## Mus musculus Hemoglobin subunit beta-1 (Hbb-b1)

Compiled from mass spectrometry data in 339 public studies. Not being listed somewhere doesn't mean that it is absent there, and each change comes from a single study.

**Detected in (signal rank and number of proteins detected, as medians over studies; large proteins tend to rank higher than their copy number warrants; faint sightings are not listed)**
abscess interface (Mus musculus with Staphylococcus aureus)	#1 of 2200 (1 study)
reticulocytes	#1 of 2000 (1 study)
kidney cortex	#1 of 1800 (1 study)
cochlea	#1 of 1300 (1 study)
kidney	#2 of 4600 (14 studies, middle half 1 to 6)
kidney abscess (Mus musculus with Staphylococcus aureus)	#2 of 2100 (1 study)
neuroblastoma tumor	#4 of 8200 (2 studies, 1 to 7)
lung	#3 of 3900 (13 studies, middle half 2 to 10)
visceral adipose tissue	#4 of 6300 (2 studies, 3 to 6)
subcutaneous adipose tissue	#4 of 6200 (2 studies, 3 to 6)
ovary	#5 of 6900 (2 studies, 4 to 6)
small mesenteric artery	#2 of 1100 (1 study)
spleen	#5 of 5100 (8 studies, middle half 2 to 16)
back skin	#5 of 3600 (1 study)
submandibular gland	#6 of 3900 (1 study)
epididymal white adipose tissue	#7 of 4400 (3 studies, 5 to 53)
prostate	#6 of 3100 (2 studies, 3 to 9)
brown adipose tissue	#8 of 4300 (7 studies, 1 to 36)
middle cerebral artery	#4 of 1100 (1 study)
heart infarct border zone	#7 of 2900 (1 study)
forepaw	#8 of 3500 (1 study)
femur	#9 of 3700 (2 studies, 7 to 11)
gonadal white adipose tissue	#5 of 1000 (1 study)
lung tumor	#11 of 4400 (1 study)
cerebral microvessels	#8 of 2300 (1 study)
pelvis	#14 of 6100 (1 study)
heart	#10 of 3000 (20 studies, middle half 6 to 54)
forearm bone	#16 of 6400 (1 study)
skin	#10 of 2200 (2 studies)
glomerulus	#15 of 4200 (5 studies, 1 to 160)
ascites	#9 of 1500 (2 studies, 8 to 10)
tendon	#15 of 3600 (1 study)
liver	#16 of 3800 (56 studies, middle half 3 to 100)
colon	#15 of 3400 (7 studies, 10 to 150)
intestinal juice	#5 of 360 (1 study)
embryonic cerebral cortex	#22 of 5300 (1 study)
spinal cord	#14 of 2000 (3 studies, 5 to 140)
cecum	#22 of 4200 (1 study)
testis	#24 of 4800 (6 studies, 8 to 75)
calvaria	#23 of 4600 (1 study)
heart left ventricle	#18 of 1900 (6 studies, 2 to 170)
small intestine	#26 of 3800 (2 studies, 9 to 42)
hypothalamus	#33 of 6300 (3 studies, 1 to 300)
colon (Mus musculus with Citrobacter rodentium)	#29 of 4700 (1 study)
rectus femoris muscle	#22 of 2700 (1 study)
fetal liver HSPCs	#28 of 3800 (1 study)
mammary xenograft tumor (Homo sapiens with Mus musculus)	#43 of 8100 (1 study)
sublingual gland	#31 of 3900 (1 study)
amniotic fluid	#14 of 530 (1 study)
blood plasma	#16 of 610 (10 studies, middle half 7 to 62)
triceps brachii muscle	#29 of 2000 (1 study)
brainstem	#50 of 5000 (2 studies, 13 to 87)
tibialis anterior muscle	#27 of 1300 (2 studies, 17 to 37)
muscle	#45 of 3500 (1 study)
cardiac outflow tract	#61 of 6200 (1 study)
blood serum	#14 of 300 (4 studies, 6 to 19)
blood basophils	#49 of 3700 (1 study)
saliva	#43 of 2700 (1 study)
skeletal muscle	#46 of 2900 (8 studies, middle half 34 to 64)
colon contents	#4 of 21 (1 study)
sciatic nerve	#59 of 4500 (3 studies, 42 to 130)
quadriceps muscle	#46 of 2600 (2 studies, 14 to 79)
brain	#66 of 4000 (19 studies, middle half 36 to 130)
muscle-tendon junction	#65 of 3400 (1 study)
microglia	#91 of 6700 (4 studies, 47 to 330)
humerus	#18 of 240 (1 study)
cornea (Mus musculus with Homo sapiens)	#34 of 830 (1 study)
splenic marginal zone B cells	#90 of 4900 (1 study)
pancreas	#56 of 1800 (4 studies, 9 to 120)
colon epithelial cells	#100 of 6200 (2 studies, 98 to 110)
hippocampal graft (Homo sapiens with Mus musculus)	#110 of 7600 (1 study)
plantaris muscle	#24 of 300 (1 study)
soleus muscle	#77 of 2700 (5 studies, 6 to 88)
corpus callosum	#110 of 5100 (2 studies, 100 to 110)
gastrocnemius muscle	#52 of 1200 (4 studies, 38 to 63)
bronchoalveolar lavage fluid	#28 of 320 (5 studies, 3 to 48)
Purkinje cells	#92 of 2600 (1 study)
jejunum	#120 of 4500 (2 studies, 59 to 180)
thymus	#140 of 5700 (2 studies, 18 to 270)
dentate gyrus	#120 of 3800 (2 studies, 18 to 220)
kidney glomerulus	#180 of 8800 (1 study)
retina	#120 of 3800 (8 studies, middle half 34 to 890)
embryo head	#180 of 7400 (1 study)
lens	#120 of 3200 (1 study)
lung neutrophils	#140 of 4000 (2 studies, 110 to 180)
extensor digitorum longus muscle	#92 of 1600 (1 study)
podocytes	#140 of 3500 (1 study)
colon enterocytes	#93 of 1500 (1 study)
alveolar macrophages	#170 of 4000 (1 study)
ileum	#98 of 1400 (2 studies, 43 to 150)
peritoneal mast cells	#190 of 4700 (1 study)
bone marrow neutrophils	#170 of 3400 (3 studies, 78 to 290)
flexor digitorum brevis muscle	#120 of 1700 (1 study)
gastric epithelial cells	#200 of 4400 (1 study)
colon absorptive progenitor cells	#130 of 1600 (1 study)
cortex	#140 of 1600 (3 studies, 9 to 280)
embryo	#260 of 5700 (1 study)
colon crypt stem cells	#140 of 1600 (1 study)
cortico-hippocampal neurons	#230 of 3800 (1 study)
colon tuft cells	#110 of 830 (1 study)
glomerular endothelial cells	#250 of 4000 (1 study)
round spermatids	#290 of 5200 (1 study)
cecal contents (microbial community with Mus musculus)	#200 of 1800 (1 study)
ileum (Mus musculus with Schistosoma mansoni)	#170 of 1100 (1 study)
spinal cord macrophages	#490 of 8400 (1 study)
colon secretory progenitor cells	#180 of 1100 (1 study)
AML cells	#420 of 5600 (1 study)
nymph (Ixodes ricinus with Mus musculus)	#160 of 470 (1 study)
aortic root	#380 of 2400 (1 study)
tear fluid	#290 of 1300 (2 studies, 120 to 460)
mesangial cells	#470 of 3500 (1 study)
muscle satellite cells	#420 of 2700 (1 study)
cortical thymic epithelial cells	#440 of 2900 (1 study)
liver-recruited macrophages	#560 of 4600 (1 study)
colon epithelium (Mus musculus with Citrobacter rodentium)	#660 of 6300 (1 study)
bone marrow monocytes	#560 of 4100 (1 study)
intestinal villus	#290 of 1000 (1 study)
urine	#350 of 1300 (2 studies, 300 to 390)
hepatocytes	#480 of 2600 (2 studies, 360 to 610)
peritoneal macrophages	#840 of 6800 (1 study)
cornea	#320 of 1000 (2 studies, 47 to 600)
head	#790 of 5800 (1 study)
intestinal smooth muscle	#340 of 960 (1 study)
intestinal crypts	#680 of 3800 (2 studies, 350 to 1000)
bone marrow stromal cells	#330 of 800 (1 study)
sperm	#600 of 2700 (1 study)
hippocampal slice culture	#560 of 1800 (1 study)
cone photoreceptors	#490 of 1100 (1 study)
lacrimal gland	#600 of 1500 (1 study)
skeletal muscle fibers	#720 of 1800 (1 study)
feces (microbial community with Mus musculus)	#460 of 680 (1 study)
spleen T cells	#1100 of 3300 (1 study)
ear dermis	#940 of 2000 (1 study)
hematopoietic stem cells	#1600 of 5100 (2 studies, 57 to 3200)
oocytes	#1200 of 2800 (2 studies, 140 to 2400)
forebrain	#2800 of 7600 (1 study)

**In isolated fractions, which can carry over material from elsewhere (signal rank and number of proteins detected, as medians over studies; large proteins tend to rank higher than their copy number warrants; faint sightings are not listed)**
lung, insoluble fraction	#1 of 2000 (1 study)
lung, soluble fraction	#1 of 1900 (1 study)
liver, cytoplasm	#2 of 6600 (1 study)
liver, membranes	#5 of 3500 (1 study)
blood plasma, extracellular vesicles	#8 of 1500 (3 studies, 7 to 57)
blood serum, extracellular vesicles (Mus musculus with Leishmania infantum)	#5 of 280 (1 study)
blood serum, depleted of abundant proteins	#8 of 460 (2 studies, 4 to 12)
skeletal muscle, soluble fraction	#47 of 3100 (1 study)
skeletal muscle, myofibrillar fraction	#39 of 1100 (1 study)
spleen, amyloid fibrils	#14 of 77 (1 study)
cerebellum, synaptic membranes	#93 of 3000 (1 study)
brain, nucleus	#97 of 3100 (1 study)
striatum, synaptosomes	#130 of 4300 (2 studies)
brain, amyloid plaques	#59 of 610 (1 study)
brain, synaptic vesicles	#140 of 3100 (1 study)
lung, extracellular vesicles	#130 of 2600 (1 study)
striatum, synaptic membranes	#170 of 3000 (1 study)
brain, mitochondria	#150 of 2100 (2 studies, 140 to 150)
bone marrow, cytoplasm	#310 of 7300 (1 study)
triceps brachii muscle, myofibrillar fraction	#84 of 460 (1 study)
retina, membranes	#280 of 2600 (2 studies, 150 to 410)
bone marrow c-Kit+ cells, culture medium	#180 of 1000 (1 study)
heart, decellularized extracellular matrix	#300 of 2600 (1 study)
hippocampus, synaptosomes	#470 of 4900 (2 studies, 460 to 480)
cerebral cortex, synaptosomes	#490 of 4800 (1 study)
synaptosomes	#360 of 2300 (2 studies, 270 to 460)
prefrontal cortex, synaptic membranes	#420 of 3100 (1 study)
retina outer nuclear layer, outer nuclear layer	#490 of 3200 (1 study)
bone marrow, membranes	#930 of 8500 (1 study)
brain, membranes	#690 of 3900 (3 studies, 68 to 730)
liver, mitochondria	#570 of 2200 (3 studies, 49 to 640)
hippocampus, FACS-sorted mossy fiber synaptosomes	#650 of 2400 (1 study)
neocortex, polysomes	#580 of 2000 (1 study)

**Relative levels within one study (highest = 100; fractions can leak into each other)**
lung 100, heart 51, spleen 48, kidney 21, down to telencephalon 14
lung 100, kidney 26, spleen 11, thymus 2
tendon 100, skeletal muscle 67, muscle-tendon junction 40

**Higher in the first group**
primary B cells from mouse lymph nodes; MYCi361 vs untreated, both activated: 2.1-fold (n=3)
B cells purified from lymph nodes of adult C57BL/6 mice; anti-CD40 (40 h) vs naive: 1.8-fold (n=3)
blood plasma of mice; Stab2 knockout vs wild type: 2.1-fold (n=5)
DTT/ACN-treated serum of adult male DBA/2 mice; malaria-associated ARDS at 7 days post-infection vs uninfected control: 3.2-fold (n=4)
bronchoalveolar lavage fluid of mice; LPS (48 h) vs unchallenged, wild type mice: 3.6-fold
isolated colonic epithelial cells of mice; epithelial Dhps deletion vs floxed control, both infected with Citrobacter rodentium: 3.7-fold (n=3)
inguinal white adipose tissue of adult male C57BL/6J mice; high-fat diet-induced obesity vs chow-fed control: 2-fold (n=5)
leukemia stem cell-enriched GFP+Kit+ bone marrow cells from mice transplanted with LSK cells transduced with an oncogene; AML1-ETO-driven vs MLL-AF9-driven leukemia: 7.2-fold (n=4)
mitochondria isolated from liver of adult C3H/HeJ mice; DEN-induced tumor vs saline-treated liver: 3.5-fold (n=8)
liver of BALB/c nude mice; SEKI melanoma xenograft cachexia vs tumour-free controls, females: 1.6-fold (n=2)
polysome fraction from neocortex of CD-1 mice; E17 vs E15.5: 1.7-fold (n=3)
right ventricle of mice; Pkp2 conditional knockout vs control: 1.9-fold (n=5)
testis of 11-month-old male mice; human aromatase overexpression (AROM+) vs wild type: 3.7-fold (n=3)

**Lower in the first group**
amniotic fluid of mouse fetuses; day 17 vs day 11: 4.2-fold (n=3)
CD19+ B cells sorted from lymph nodes of adult C57BL/6 mice; LPS and IL-4 (24 h) vs naive: 2.8-fold (n=3)
B cells purified from lymph nodes of adult C57BL/6 mice; anti-CD40 + IL-4 (40 h) vs naive: 2.1-fold (n=3)
B cells purified from lymph nodes of adult C57BL/6 mice; anti-IgM (40 h) vs naive: 1.9-fold (n=3)
B cells purified from lymph nodes of adult C57BL/6 mice; anti-IgM + anti-CD40 (40 h) vs naive: 3.1-fold (n=3)
B cells purified from lymph nodes of adult C57BL/6 mice; anti-IgM + anti-CD40 + IL-4 (40 h) vs naive: 3.3-fold (n=3)
B cells purified from lymph nodes of adult C57BL/6 mice; anti-IgM + IL-4 (40 h) vs naive: 3.7-fold (n=3)
serum of mice; H. pylori gavage (4 weeks) vs water gavage: 1.5-fold (n=6)
bronchoalveolar lavage fluid of mice after intratracheal instillation; carbon black (162 µg, day 1) vs vehicle control: 2.3-fold (n=3)
cochleae of male BALB/c mice vs cochleae of adult male BALB/c mice; neonatal vs normal-hearing adult: 2.4-fold (n=3)
EpCAM+ colonic epithelial cells sorted from distal colon of C57BL/6 mice; CRM12 C. rodentium-attached cells (6 dpi) vs uninfected: 1.5-fold (n=3)
epididymal visceral white adipose tissue of mice; 8 weeks high-fat diet vs 8 weeks regular chow: 2.7-fold (n=5)
epididymal visceral white adipose tissue of mice; 4 weeks high-fat diet then 4 weeks chow vs 8 weeks regular chow: 3.6-fold (n=5)
sorted Lin-Sca1+c-Kit+ hematopoietic stem and progenitor cells from E16.5 fetal liver of mice; Becn1 knockout vs wild type, E16.5: 4.5-fold (n=3)
Percoll-purified mitochondria from hearts of mice; Tfam knockout vs control: 3.6-fold (n=2)
Percoll-purified mitochondria from hearts of mice; Lrpprc knockout vs control: 2.2-fold (n=3)
liver of C57BL/6N-background mice; Apc/Smad4 intestinal cancer cachexia vs wild-type littermates, females: 2.3-fold (n=2)
liver of C57BL/6N-background mice; Apc/Smad4 intestinal cancer cachexia vs wild-type littermates, males: 2.7-fold (n=2)
CD11b-positive microglia isolated from cerebrum of mice; APP NL-G-F knock-in vs wild type, 12 months old: 3.5-fold (n=3)

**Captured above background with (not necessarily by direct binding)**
biotin-labeled proteins enriched from mouse cerebellum after in vivo photo-proximity labeling with GRID2 nanobody Nb381-DBF and labeling reagent 2; light irradiation (50 mA) vs 0 mA: 2.2-fold (n=2)

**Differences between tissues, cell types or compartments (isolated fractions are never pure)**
Mus musculus; abscess interface vs cortex, 10 days post infection: 6.3-fold lower (n=2)
Mus musculus brain; pericentric heterochromatin vs whole nuclei, brain: 38-fold lower (n=3)
Mus musculus; GFP-positive interneurons vs GFP-negative cells, both from sham mice: 5.2-fold lower (n=6)
Mus musculus; heart vs skeletal muscle: 3.2-fold higher (n=4)
laser-capture microdissected regions of mouse small intestine; crypt region (Paneth cell-enriched) vs villi: 3.7-fold lower (n=3)
Mus musculus; abscess vs cortex, 4 days post infection: 3.7-fold lower (n=3)
Mus musculus; abscess vs cortex, 10 days post infection: 8.6-fold lower (n=2)
Mus musculus; lung vs kidney: 3.4-fold higher (n=3)
Mus musculus; mesangial cells vs endothelial cells: 1.8-fold lower (n=5)
Mus musculus; outer nuclear layer vs photoreceptor segments, in control mice: 14-fold higher (n=6)
Mus musculus; epithelial cell-enriched fraction vs whole jejunum tissue: 1.7-fold lower (n=9)
soleus muscle of mice, dissected into parts; tendon vs muscle-tendon junction: 2.4-fold higher (n=4)
Mus musculus; thymus vs spleen: 7.6-fold lower (n=3)

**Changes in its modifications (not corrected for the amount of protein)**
S88 phosphorylation (P02088): cortex of 4-6 week-old mice; TrkC D240A;D242A knock-in vs wild type: 1.5-fold lower (n=4)